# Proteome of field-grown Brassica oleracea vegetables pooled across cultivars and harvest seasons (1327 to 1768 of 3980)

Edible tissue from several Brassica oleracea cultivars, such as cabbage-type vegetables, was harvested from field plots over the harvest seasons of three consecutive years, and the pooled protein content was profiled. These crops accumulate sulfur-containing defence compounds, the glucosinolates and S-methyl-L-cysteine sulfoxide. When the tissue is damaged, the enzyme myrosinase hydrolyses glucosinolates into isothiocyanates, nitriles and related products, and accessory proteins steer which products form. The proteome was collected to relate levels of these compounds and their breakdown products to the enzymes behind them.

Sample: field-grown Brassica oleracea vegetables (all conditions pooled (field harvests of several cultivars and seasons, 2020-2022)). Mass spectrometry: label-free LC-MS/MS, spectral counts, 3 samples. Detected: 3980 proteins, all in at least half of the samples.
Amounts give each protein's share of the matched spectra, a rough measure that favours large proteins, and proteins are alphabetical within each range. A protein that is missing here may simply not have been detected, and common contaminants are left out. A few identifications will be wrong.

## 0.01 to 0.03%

| Gene or accession | Protein |
| --- | --- |
| Bo00722s140.1 |  |
| Bo01276s010.1 | glyoxylate reductase 1 |
| Bo1g006990.1 | GLN phosphoribosyl pyrophosphate amidotransferase 2 |
| Bo1g010620.1 | ATPase, F0 complex, subunit B/B', bacterial/chloroplast |
| Bo1g017610.1 |  |
| Bo1g028370.1 | S-adenosyl-L-methionine-dependent methyltransferases superfamily protein |
| Bo1g147190.1 |  |
| Bo2g056260.1 |  |
| Bo2g141720.1 |  |
| Bo2g150290.1 | peroxisomal 3-keto-acyl-CoA thiolase 2 |
| Bo3g021740.1 | Dihydrolipoamide succinyltransferase |
| Bo3g023060.1 | Uncharacterized protein |
| Bo3g064840.1 | Uncharacterized protein |
| Bo3g065830.1 | Acetyltransferase component of pyruvate dehydrogenase complex |
| Bo3g091720.1 |  |
| Bo3g097730.1 | Serine carboxypeptidase S28 family protein |
| Bo3g141560.1 |  |
| Bo3g147600.1 | Uncharacterized protein |
| Bo3g158690.1 |  |
| Bo4g017440.1 | Uncharacterized protein |
| Bo4g053800.1 | FtsH extracellular protease family |
| Bo4g061410.1 | Tubulin beta chain |
| Bo4g108270.1 | Uncharacterized protein |
| Bo4g125830.1 | Clathrin light chain protein |
| Bo4g173370.1 |  |
| Bo4g183040.1 |  |
| Bo4g184810.1 |  |
| Bo5g016360.1 |  |
| Bo5g038530.1 | Uncharacterized protein |
| Bo5g043380.1 |  |
| Bo5g098700.1 | Peroxidase |
| Bo5g123530.1 | Uncharacterized protein |
| Bo5g127710.1 | Uncharacterized protein |
| Bo5g132140.1 | Transmembrane 9 superfamily member |
| Bo5g137100.1 |  |
| Bo5g151540.1 | Class I glutamine amidotransferase-like superfamily protein |
| Bo6g076900.1 |  |
| Bo6g079430.1 |  |
| Bo6g110340.1 |  |
| Bo7g011670.1 | Peptidyl-prolyl cis-trans isomerase |
| Bo7g061230.1 |  |
| Bo7g087120.1 |  |
| Bo7g104980.1 | Ribosomal protein S7 |
| Bo8g002560.1 | protochlorophyllide oxidoreductase C |
| Bo8g061450.1 | Uncharacterized protein |
| Bo8g069880.1 | Pseudouridine synthase/archaeosine transglycosylase-like family protein |
| Bo8g080790.1 | Uncharacterized protein |
| Bo9g014740.1 |  |
| Bo9g017940.1 |  |
| Bo9g017980.1 |  |
| Bo9g027840.1 | Uncharacterized protein |
| Bo9g064100.1 | Uncharacterized protein |
| Bo9g166220.1 | Uncharacterized protein |
| XP_013583574.1 | plastid lipid-associated protein 2, chloroplastic |
| XP_013583666.1 | uncharacterized protein At4g28440 |
| XP_013583745.1 | bark lectin isoform 2-like |
| XP_013583983.1 | 60S ribosomal protein L22-2-like |
| XP_013584027.1 | acyl-CoA-binding protein |
| XP_013585314.1 | nitrile-specifier protein 5 |
| XP_013585483.1 | glutathione S-transferase F11 |
| XP_013585521.1 | trafficking protein particle complex subunit 6B |
| XP_013585735.1 | early endosome antigen 1 |
| XP_013585912.1 | epidermal growth factor receptor substrate 15-like 1 |
| XP_013585959.1 | 50S ribosomal protein L4, chloroplastic |
| XP_013586253.1 | UDP-glycosyltransferase 71C5 |
| XP_013586258.1 | chorismate synthase, chloroplastic-like |
| XP_013586396.1 | cytochrome c |
| XP_013586515.1 | 2-isopropylmalate synthase 1, chloroplastic |
| XP_013586654.1 | granule-bound starch synthase 1, chloroplastic/amyloplastic |
| XP_013586740.1 | AP-1 complex subunit gamma-1 isoform X1 |
| XP_013586795.1 | ubiquitin carboxyl-terminal hydrolase 13 isoform X1 |
| XP_013586920.1 | thioredoxin M4, chloroplastic |
| XP_013586976.1 | patellin-4 |
| XP_013587011.1 | stomatin-like protein 2, mitochondrial |
| XP_013587059.1 | protoporphyrinogen oxidase 1, chloroplastic |
| XP_013587306.1 | phosphatidylinositol 3,4,5-trisphosphate 3-phosphatase and dual-specificity protein phosphatase PTEN-like |
| XP_013587465.1 | activator of 90 kDa heat shock protein ATPase homolog |
| XP_013587492.1 | eukaryotic translation initiation factor 3 subunit M |
| XP_013587576.1 | putative phosphatidylglycerol/phosphatidylinositol transfer protein DDB_G0282179 |
| XP_013587703.1 | developmentally-regulated G-protein 1 |
| XP_013587825.1 | glycerophosphodiester phosphodiesterase GDPDL3-like |
| XP_013587918.1 | malate dehydrogenase 1, mitochondrial-like |
| XP_013587925.1 | ornithine carbamoyltransferase, chloroplastic |
| XP_013588027.1 | enolase 1, chloroplastic |
| XP_013588041.1 | glycine-rich RNA-binding protein 5, mitochondrial |
| XP_013588045.1 | uridine 5'-monophosphate synthase |
| XP_013588046.1 | ubiquitin receptor RAD23d |
| XP_013588114.1 | epidermis-specific secreted glycoprotein EP1 |
| XP_013588266.1 | bark lectin isoform 2-like |
| XP_013588270.1 | protein CDI-like |
| XP_013588492.1 | transmembrane emp24 domain-containing protein p24delta10 |
| XP_013589823.1 | isoflavone reductase homolog P3 |
| XP_013590064.1 | proteasome subunit alpha type-2-A-like |
| XP_013590095.1 | 50S ribosomal protein L9, chloroplastic |
| XP_013590430.1 | ABC transporter G family member 36 |
| XP_013591349.1 | chaperone protein ClpB1 |
| XP_013591661.1 | alpha,alpha-trehalose-phosphate synthase |
| XP_013591663.1 | L-ascorbate peroxidase T, chloroplastic |
| XP_013591777.1 | L-ascorbate oxidase homolog |
| XP_013591805.1 | alpha-amylase 3, chloroplastic |
| XP_013591826.1 | prolyl endopeptidase |
| XP_013591847.1 | conserved oligomeric Golgi complex subunit 5-like |
| XP_013592021.1 | alpha-xylosidase 1-like |
| XP_013592045.1 | importin beta-like SAD2 homolog |
| XP_013592047.1 | tubulin beta-1 chain |
| XP_013592079.1 | glucan endo-1,3-beta-glucosidase 10 |
| XP_013592104.1 | ubiquitin-conjugating enzyme E2 36-like isoform X1 |
| XP_013592155.1 | serine hydroxymethyltransferase 2, mitochondrial |
| XP_013592294.1 | 30S ribosomal protein S9, chloroplastic-like isoform X1 |
| XP_013592388.1 | 60S ribosomal protein L27a-3-like |
| XP_013592511.1 | 2-methyl-6-phytyl-1,4-hydroquinone methyltransferase, chloroplastic isoform X1 |
| XP_013592515.1 | aminoacylase-1 |
| XP_013592564.1 | glucan endo-1,3-beta-glucosidase-like |
| XP_013592577.1 | 3-oxoacyl-[acyl-carrier-protein] synthase II, chloroplastic |
| XP_013592589.1 | IAA-amino acid hydrolase ILR1-like 4 |
| XP_013592918.1 | uridine kinase-like protein 2, chloroplastic |
| XP_013592926.1 | glutamate--cysteine ligase, chloroplastic-like |
| XP_013593119.1 | proline-rich protein 2-like |
| XP_013593192.1 | nucleosome assembly protein 1 |
| XP_013593208.1 | uncharacterized acetyltransferase At3g50280 |
| XP_013593307.1 | methylthioribose-1-phosphate isomerase |
| XP_013593376.1 | mitochondrial pyruvate carrier 4 |
| XP_013593420.1 | 60S ribosomal protein L13a-2-like |
| XP_013593655.1 | 3-oxoacyl-[acyl-carrier-protein] reductase 4 |
| XP_013593813.1 | cytochrome c oxidase subunit 6b-1-like |
| XP_013593870.1 | proteasome subunit alpha type-7-A |
| XP_013593926.1 | cyanate hydratase |
| XP_013594029.1 | cold shock protein 2-like |
| XP_013594089.1 | methylesterase 9-like |
| XP_013595143.1 | probable protein phosphatase 2C 58 |
| XP_013595222.1 | aminoacylase-1 isoform X1 |
| XP_013595276.1 | 40S ribosomal protein S3a-2-like |
| XP_013595295.1 | nostrin |
| XP_013595313.1 | nuclear transport factor 2 |
| XP_013595325.1 | ERBB-3 BINDING PROTEIN 1-like isoform X2 |
| XP_013595565.1 | uncharacterized protein LOC106303790 |
| XP_013595582.1 | NADH dehydrogenase [ubiquinone] 1 alpha subcomplex subunit 2 |
| XP_013595602.1 | serine carboxypeptidase-like 49 |
| XP_013595668.1 | mitochondrial import receptor subunit TOM9-2 |
| XP_013596482.1 | WD repeat-containing protein VIP3 |
| XP_013597544.1 | pro-resilin-like |
| XP_013597634.1 | transmembrane 9 superfamily member 3 |
| XP_013597715.1 | ubiquitin carboxyl-terminal hydrolase isozyme L3-like |
| XP_013597833.1 | receptor-like kinase TMK3 |
| XP_013597870.1 | cytochrome B5 isoform D |
| XP_013597876.1 | heat shock 70 kDa protein 17-like |
| XP_013597882.1 | calcium-transporting ATPase 10, plasma membrane-type |
| XP_013597932.1 | ribulose-phosphate 3-epimerase, chloroplastic |
| XP_013597997.1 | glucose-1-phosphate adenylyltransferase small subunit, chloroplastic |
| XP_013598004.1 | coatomer subunit gamma |
| XP_013598017.1 | subtilisin-like protease SBT1.7 |
| XP_013598099.1 | interferon-induced guanylate-binding protein 2-like |
| XP_013598159.1 | L-ascorbate peroxidase 3, peroxisomal |
| XP_013598246.1 | alpha,alpha-trehalose-phosphate synthase |
| XP_013598260.1 | proline-rich receptor-like protein kinase PERK1 |
| XP_013598364.1 | tubulin beta-9 chain-like |
| XP_013598376.1 | uncharacterized protein LOC106306345 |
| XP_013598453.1 | ankyrin repeat domain-containing protein 2-like |
| XP_013598485.1 | beta-amylase 3, chloroplastic |
| XP_013598573.1 | FGGY carbohydrate kinase domain-containing protein |
| XP_013598627.1 | 26S proteasome non-ATPase regulatory subunit 2 homolog A |
| XP_013598643.1 | ferredoxin--nitrite reductase, chloroplastic |
| XP_013598650.1 | patellin-4-like isoform X2 |
| XP_013598775.1 | developmentally-regulated G-protein 3-like |
| XP_013598863.1 | eukaryotic translation initiation factor 3 subunit L |
| XP_013599041.1 | soluble inorganic pyrophosphatase 2-like |
| XP_013599095.1 | UDP-sulfoquinovose synthase, chloroplastic |
| XP_013599267.1 | protein transport protein Sec24-like At4g32640 |
| XP_013599272.1 | TOM1-like protein 2 |
| XP_013599284.1 | glutathione S-transferase Z1 |
| XP_013599330.1 | serine/threonine-protein kinase SRK2D |
| XP_013599427.1 | probable nucleolar protein 5-1 |
| XP_013599435.1 | ATP-dependent Clp protease proteolytic subunit 4, chloroplastic |
| XP_013599447.1 | D-3-phosphoglycerate dehydrogenase 1, chloroplastic-like |
| XP_013599607.1 | (+)-neomenthol dehydrogenase |
| XP_013599672.1 | serine/arginine-rich splicing factor SR34A-like |
| XP_013599674.1 | transcription factor BTF3 homolog 4-like |
| XP_013599838.1 | uncharacterized protein At4g28440-like |
| XP_013600348.1 | probable clathrin assembly protein At4g32285 |
| XP_013600401.1 | thioredoxin M-type, chloroplastic |
| XP_013600409.1 | fasciclin-like arabinogalactan protein 10 |
| XP_013600501.1 | glutamic acid-rich protein isoform X2 |
| XP_013601285.1 | villin-4 |
| XP_013601937.1 | biotin carboxylase, chloroplastic-like |
| XP_013602000.1 | 60S ribosomal protein L19-1-like |
| XP_013602093.1 | glycine-rich cell wall structural protein 1.8-like |
| XP_013602594.1 | universal stress protein A-like protein |
| XP_013602645.1 | dynamin-related protein 3A |
| XP_013602718.1 | clathrin light chain 1-like |
| XP_013603159.1 | myrosinase-like |
| XP_013603267.1 | alpha-aminoadipic semialdehyde synthase isoform X1 |
| XP_013603602.1 | acetolactate synthase 1, chloroplastic |
| XP_013603689.1 | acetyl-CoA carboxylase 1 |
| XP_013604048.1 | ATP-dependent zinc metalloprotease FTSH 8, chloroplastic-like isoform X1 |
| XP_013604071.1 | bifunctional UDP-glucose 4-epimerase and UDP-xylose 4-epimerase 1-like |
| XP_013604107.1 | ABC transporter C family member 14 |
| XP_013604201.1 | importin subunit alpha-4-like |
| XP_013604326.1 | UDP-glucuronic acid decarboxylase 2 |
| XP_013604339.1 | cysteine proteinase RD19a-like |
| XP_013604369.1 | receptor-like protein kinase FERONIA |
| XP_013604473.1 | pyruvate dehydrogenase E1 component subunit alpha-3, chloroplastic |
| XP_013604510.1 | uncharacterized protein LOC106311774 |
| XP_013604517.1 | cytochrome b-c1 complex subunit 9-like |
| XP_013604520.1 | ATP-citrate synthase alpha chain protein 3 |
| XP_013604542.1 | uncharacterized protein LOC106311793 |
| XP_013604590.1 | 116 kDa U5 small nuclear ribonucleoprotein component |
| XP_013604718.1 | valine--tRNA ligase-like |
| XP_013604719.1 | eukaryotic translation initiation factor 3 subunit H-like |
| XP_013604868.1 | villin-3 |
| XP_013604875.1 | U2 small nuclear ribonucleoprotein A' |
| XP_013604948.1 | zinc finger BED domain-containing protein DAYSLEEPER-like |
| XP_013604989.1 | protein EDS1B |
| XP_013605173.1 | probable fructose-bisphosphate aldolase 1, chloroplastic |
| XP_013605201.1 | glutathione reductase, chloroplastic |
| XP_013605219.1 | actin-1 |
| XP_013605292.1 | biotin carboxyl carrier protein of acetyl-CoA carboxylase isoform X1 |
| XP_013605420.1 | glucose-6-phosphate 1-dehydrogenase 1, chloroplastic |
| XP_013605477.1 | ras-related protein RABG3e |
| XP_013605480.1 | fructose-1,6-bisphosphatase, chloroplastic |
| XP_013605530.1 | uncharacterized protein LOC106312520 |
| XP_013605610.1 | sedoheptulose-1,7-bisphosphatase, chloroplastic |
| XP_013605671.1 | photosystem I reaction center subunit IV A, chloroplastic-like |
| XP_013605695.1 | adenylosuccinate synthetase, chloroplastic |
| XP_013605791.1 | selenium-binding protein 2 |
| XP_013605795.1 | signal recognition particle 54 kDa protein 3 |
| XP_013605964.1 | glutamate dehydrogenase 1 |
| XP_013605982.1 | chalcone synthase 3 |
| XP_013606088.1 | protein GrpE-like |
| XP_013606111.1 | mitochondrial phosphate carrier protein 3, mitochondrial |
| XP_013606132.1 | 2-keto-3-deoxy-L-rhamnonate aldolase |
| XP_013606135.1 | homoserine kinase |
| XP_013606252.1 | vacuolar protein sorting-associated protein 26A |
| XP_013606271.1 | thioredoxin M2, chloroplastic isoform X1 |
| XP_013606356.1 | actin-depolymerizing factor 3-like |
| XP_013606378.1 | light-regulated protein-like |
| XP_013606499.1 | tetraspanin-3 |
| XP_013606588.1 | elongation factor Ts, mitochondrial |
| XP_013606615.1 | uncharacterized protein LOC106313363 isoform X1 |
| XP_013606662.1 | peptide methionine sulfoxide reductase A3 |
| XP_013606733.1 | SNF1-related protein kinase regulatory subunit gamma-1 |
| XP_013606765.1 | membrane steroid-binding protein 1 |
| XP_013606814.1 | ATP synthase subunit O, mitochondrial |
| XP_013606980.1 | peroxidase 54 |
| XP_013607081.1 | 30S ribosomal protein S17, chloroplastic-like |
| XP_013607366.1 | oxygen-evolving enhancer protein 3-1, chloroplastic |
| XP_013607565.1 | DEAD-box ATP-dependent RNA helicase 53-like |
| XP_013608200.1 | glutaredoxin-C5, chloroplastic-like |
| XP_013608350.1 | DEAD-box ATP-dependent RNA helicase 2-like |
| XP_013608574.1 | ras GTPase-activating protein-binding protein 2-like |
| XP_013608575.1 | alcohol dehydrogenase class-3-like isoform X1 |
| XP_013608672.1 | glutamate--tRNA ligase, cytoplasmic-like |
| XP_013608708.1 | glucan endo-1,3-beta-glucosidase 6 |
| XP_013608792.1 | copper transporter 5-like |
| XP_013608931.1 | 60S acidic ribosomal protein P1-2-like |
| XP_013608955.1 | trafficking protein particle complex subunit 3 |
| XP_013609170.1 | 60S ribosomal protein L13a-2-like |
| XP_013609184.1 | putative lipid-transfer protein DIR1 |
| XP_013609619.1 | peptidyl-prolyl cis-trans isomerase FKBP12-like |
| XP_013609852.1 | pyridoxal 5'-phosphate synthase-like subunit PDX1.2 |
| XP_013610481.1 | pectinesterase/pectinesterase inhibitor 3-like isoform X1 |
| XP_013610687.1 | polyadenylate-binding protein-interacting protein 4 |
| XP_013610766.1 | splicing factor 3B subunit 1-like |
| XP_013611108.1 | dolichyl-diphosphooligosaccharide--protein glycosyltransferase subunit STT3A |
| XP_013611122.1 | probable acetyl-CoA acetyltransferase, cytosolic 2 isoform X1 |
| XP_013611196.1 | TOM1-like protein 2 |
| XP_013611241.1 | 20 kDa chaperonin, chloroplastic-like |
| XP_013611290.1 | 50S ribosomal protein L5, chloroplastic |
| XP_013611291.1 | probable pectinesterase/pectinesterase inhibitor 61 |
| XP_013611415.1 | rhodanese-like domain-containing protein 4, chloroplastic |
| XP_013611445.1 | uncharacterized protein LOC106318127 isoform X2 |
| XP_013611455.1 | glutathione S-transferase U16 |
| XP_013611491.1 | elongation factor 1-beta 1 |
| XP_013611492.1 | ubiquitin-activating enzyme E1 2 |
| XP_013611597.1 | subtilisin-like protease SBT2.5 |
| XP_013611693.1 | trafficking protein particle complex II-specific subunit 120 homolog |
| XP_013611703.1 | dolichyl-diphosphooligosaccharide--protein glycosyltransferase 48 kDa subunit-like |
| XP_013611837.1 | ER membrane protein complex subunit 1-like |
| XP_013611964.1 | AP-2 complex subunit alpha-2 isoform X1 |
| XP_013612140.1 | glucan endo-1,3-beta-glucosidase 13 |
| XP_013612151.1 | cysteine desulfurase, mitochondrial |
| XP_013612424.1 | thiamine thiazole synthase, chloroplastic-like |
| XP_013612451.1 | peptidyl-prolyl cis-trans isomerase CYP20-1 |
| XP_013612463.1 | GDSL esterase/lipase At5g14450 |
| XP_013612681.1 | protein NETWORKED 4B |
| XP_013612791.1 | hsp70-Hsp90 organizing protein 2 |
| XP_013612793.1 | glycylpeptide N-tetradecanoyltransferase 1 |
| XP_013612795.1 | stem-specific protein TSJT1-like |
| XP_013612836.1 | thiol protease aleurain |
| XP_013612844.1 | probable serine/threonine-protein kinase At5g41260 |
| XP_013612912.1 | ras-related protein RABA4a |
| XP_013612976.1 | vacuolar protein sorting-associated protein 51 homolog |
| XP_013613016.1 | glucosidase 2 subunit beta-like isoform X1 |
| XP_013613141.1 | diaminopimelate decarboxylase 2, chloroplastic-like |
| XP_013613243.1 | ATP phosphoribosyltransferase 1, chloroplastic-like |
| XP_013613244.1 | serine/threonine-protein kinase SRK2G-like isoform X1 |
| XP_013613308.1 | glutaredoxin-C4-like |
| XP_013614200.1 | nucleosome assembly protein 1 |
| XP_013614286.1 | glutamine synthetase cytosolic isozyme 1-4-like |
| XP_013614620.1 | nucleolar protein 56-like |
| XP_013614879.1 | zinc-metallopeptidase, peroxisomal |
| XP_013615231.1 | basic 7S globulin 2-like |
| XP_013615981.1 | uncharacterized protein LOC106322489 |
| XP_013616037.1 | putative lipid-transfer protein DIR1 |
| XP_013617122.1 | polygalacturonase inhibitor 1-like |
| XP_013617527.1 | small ubiquitin-related modifier 1-like |
| XP_013618293.1 | uncharacterized protein LOC106324847 |
| XP_013618363.1 | uncharacterized protein LOC106324905 |
| XP_013618401.1 | non-specific lipid-transfer protein 4-like |
| XP_013618440.1 | peptidyl-prolyl cis-trans isomerase FKBP15-2-like |
| XP_013619381.1 | basic blue protein |
| XP_013620192.1 | glutamic acid-rich protein-like |
| XP_013620214.1 | MLP-like protein 31 |
| XP_013620506.1 | 40S ribosomal protein S4-1-like isoform X2 |
| XP_013620889.1 | SEC12-like protein 2 isoform X1 |
| XP_013620951.1 | staphylococcal nuclease domain-containing protein 1-like isoform X1 |
| XP_013620961.1 | phosphoglucan, water dikinase, chloroplastic-like |
| XP_013621003.1 | alpha-L-fucosidase 3-like |
| XP_013621342.1 | elongation factor 1-beta 2 |
| XP_013621409.1 | gamma carbonic anhydrase 3, mitochondrial-like |
| XP_013621417.1 | mitochondrial pyruvate carrier 1-like |
| XP_013621683.1 | trigger factor-like protein TIG, Chloroplastic isoform X1 |
| XP_013621990.1 | protein COLD-REGULATED 15B, chloroplastic-like |
| XP_013622090.1 | GDSL esterase/lipase At1g29670 |
| XP_013622382.1 | chalcone synthase 3-like |
| XP_013622424.1 | plastid lipid-associated protein 1, chloroplastic |
| XP_013622543.1 | arginase 1, mitochondrial |
| XP_013622551.1 | uncharacterized protein LOC106328619 isoform X1 |
| XP_013622618.1 | membrane steroid-binding protein 2-like |
| XP_013622798.1 | venom phosphodiesterase 2-like |
| XP_013622814.1 | heavy metal-associated isoprenylated plant protein 26 |
| XP_013623162.1 | nucleoside diphosphate kinase 1-like |
| XP_013623474.1 | protein LIGHT-DEPENDENT SHORT HYPOCOTYLS 10 |
| XP_013625205.1 | electron transfer flavoprotein subunit alpha, mitochondrial |
| XP_013625233.1 | ras-related protein RABG3f-like |
| XP_013625439.1 | lipoxygenase homology domain-containing protein 1 |
| XP_013625471.1 | 40S ribosomal protein S12-2 |
| XP_013625486.1 | 40S ribosomal protein S7-3-like |
| XP_013625867.1 | uncharacterized protein LOC106331970 |
| XP_013625927.1 | uncharacterized protein LOC106332022 |
| XP_013626517.1 | glutamate synthase 1 |
| XP_013626566.1 | RNA-binding protein CP29B, chloroplastic-like |
| XP_013626597.1 | 60S ribosomal protein L36a |
| XP_013628234.1 | cell division control protein 48 homolog E |
| XP_013628557.1 | chlorophyll a-b binding protein 1, chloroplastic |
| XP_013628604.1 | alpha-glucosidase |
| XP_013628920.1 | acyl-CoA-binding domain-containing protein 4 |
| XP_013628970.1 | presequence protease 1, chloroplastic/mitochondrial |
| XP_013628978.1 | UPF0664 stress-induced protein C29B12.11c-like |
| XP_013629006.1 | apoptotic chromatin condensation inducer in the nucleus-like isoform X1 |
| XP_013629040.1 | probable pectate lyase 22 |
| XP_013629045.1 | polyadenylate-binding protein 2-like isoform X1 |
| XP_013629086.1 | probable pre-mRNA-splicing factor ATP-dependent RNA helicase |
| XP_013629268.1 | bifunctional 3-dehydroquinate dehydratase/shikimate dehydrogenase, chloroplastic-like isoform X1 |
| XP_013629372.1 | 50S ribosomal protein L3-1, chloroplastic |
| XP_013629479.1 | sulfite reductase [ferredoxin], chloroplastic-like |
| XP_013629543.1 | aspartate aminotransferase 3, chloroplastic |
| XP_013629587.1 | probable pyruvate kinase, cytosolic isozyme |
| XP_013629721.1 | transmembrane 9 superfamily member 8-like |
| XP_013629857.1 | glyoxysomal fatty acid beta-oxidation multifunctional protein MFP-a |
| XP_013629862.1 | probable peroxygenase 3 |
| XP_013629897.1 | cytochrome P450 98A3 |
| XP_013629911.1 | acyl carrier protein, chloroplastic |
| XP_013629941.1 | histidinol dehydrogenase, chloroplastic |
| XP_013630081.1 | cycloartenol synthase |
| XP_013630111.1 | ATP synthase subunit O, mitochondrial-like |
| XP_013630205.1 | GRR1-like protein 1 |
| XP_013630300.1 | flavone 3'-O-methyltransferase 1 |
| XP_013630305.1 | leucine-rich repeat extensin-like protein 3 |
| XP_013630335.1 | 14-3-3-like protein GF14 nu |
| XP_013630419.1 | monothiol glutaredoxin-S17 |
| XP_013630442.1 | 60S ribosomal protein L22-2 |
| XP_013630573.1 | probable aquaporin PIP1-4 |
| XP_013630597.1 | multiple organellar RNA editing factor 8, chloroplastic/mitochondrial-like |
| XP_013630824.1 | glycine-rich protein 3 short isoform-like |
| XP_013631117.1 | chaperonin CPN60-like 1, mitochondrial |
| XP_013631124.1 | fructose-bisphosphate aldolase, cytoplasmic isozyme-like |
| XP_013631161.1 | protein SSUH2 homolog |
| XP_013631335.1 | N-carbamoylputrescine amidase isoform X1 |
| XP_013631733.1 | glutathione S-transferase U7 |
| XP_013631737.1 | desiccation-related protein At2g46140-like isoform X1 |
| XP_013631750.1 | ER membrane protein complex subunit 10-like |
| XP_013631976.1 | pyridoxal kinase |
| XP_013632129.1 | glutathione S-transferase U4-like |
| XP_013632147.1 | 31 kDa ribonucleoprotein, chloroplastic |
| XP_013633678.1 | 3-isopropylmalate dehydratase small subunit 1 |
| XP_013633994.1 | uncharacterized protein LOC106339685 |
| XP_013634001.1 | uncharacterized protein LOC106339691 |
| XP_013635834.1 | uncharacterized protein LOC106341671 |
| XP_013635992.1 | cytochrome P450 76C4-like |
| XP_013636031.1 | uncharacterized protein At4g13200, chloroplastic |
| XP_013636479.1 | phenylalanine ammonia-lyase 1 |
| XP_013636635.1 | probable protein phosphatase 2C 21 isoform X1 |
| XP_013636708.1 | probable thiocyanate methyltransferase 2 |
| XP_013636715.1 | eukaryotic translation initiation factor 3 subunit K-like |
| XP_013636921.1 | outer envelope pore protein 16-3, chloroplastic/mitochondrial |
| XP_013636960.1 | acetyl-coenzyme A synthetase, chloroplastic/glyoxysomal isoform X1 |
| XP_013637006.1 | plastid lipid-associated protein 3, chloroplastic |
| XP_013637016.1 | dynamin-related protein 1A-like |
| XP_013637096.1 | squamosa promoter-binding-like protein 3 |
| XP_013637128.1 | AMP deaminase |
| XP_013637146.1 | 60S ribosomal protein L28-2 |
| XP_013637245.1 | arginine biosynthesis bifunctional protein ArgJ, chloroplastic |
| XP_013637362.1 | dihydrolipoyllysine-residue acetyltransferase component 1 of pyruvate dehydrogenase complex, mitochondrial |
| XP_013637375.1 | 14-3-3-like protein GF14 psi isoform X1 |
| XP_013637446.1 | 40S ribosomal protein S16-3-like |
| XP_013637483.1 | uridine 5'-monophosphate synthase |
| XP_013637563.1 | NPL4-like protein 1 |
| XP_013637706.1 | uncharacterized protein LOC106343120 isoform X1 |
| XP_013637762.1 | coproporphyrinogen-III oxidase 1, chloroplastic |
| XP_013637807.1 | hsp70 nucleotide exchange factor fes1-like |
| XP_013638003.1 | UDP-N-acetylglucosamine diphosphorylase 1 |
| XP_013638216.1 | tropinone reductase homolog At1g07440 |
| XP_013638265.1 | 50S ribosomal protein L11, chloroplastic |
| XP_013638270.1 | malonate--CoA ligase |
| XP_013638278.1 | probable voltage-gated potassium channel subunit beta |
| XP_013638283.1 | coatomer subunit epsilon-1 |
| XP_013638326.1 | auxin-induced in root cultures protein 12-like |
| XP_013638380.1 | uncharacterized protein At5g06450-like |
| XP_013638479.1 | aspartate carbamoyltransferase, chloroplastic |
| YP_004927496.1 | cob (mitochondrion) |
| YP_004927504.1 | atp8 (mitochondrion) |

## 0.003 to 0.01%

| Id | Protein name |
| --- | --- |
| Bo2g011640.1 |  |
| Bo6g080950.1 | Phosphoglycerate kinase |
| XP_013585551.1 | ubiquitin-conjugating enzyme E2 36-like |
| XP_013587173.1 | protein SIEVE ELEMENT OCCLUSION B isoform X1 |
| XP_013595626.1 | 60S ribosomal protein L31-1-like |
| XP_013595915.1 | upstream activation factor subunit UAF30-like |
| XP_013598001.1 | small RNA 2'-O-methyltransferase |
| XP_013609882.1 | coatomer subunit beta'-3 isoform X1 |
| XP_013610393.1 | probable cysteine proteinase At3g19400 |
| XP_013611621.1 | probable pyruvate kinase, cytosolic isozyme |
| XP_013612093.1 | large proline-rich protein bag6-B isoform X1 |
| XP_013612489.1 | conserved oligomeric Golgi complex subunit 7-like |
| XP_013618602.1 | uncharacterized protein LOC106325123 |
| XP_013619567.1 | 60S ribosomal protein L18-2 |
| XP_013621073.1 | transmembrane protein 214-like |
| XP_013622353.1 | auxin-repressed 12.5 kDa protein-like |
| XP_013622377.1 | acetolactate synthase small subunit 2, chloroplastic |
| XP_013625873.1 | glutathione S-transferase F2 |
| XP_013631666.1 | pectin acetylesterase 3 |
| XP_013636866.1 | clathrin light chain 2-like |
| YP_004927497.1 | cox2-1 (mitochondrion) |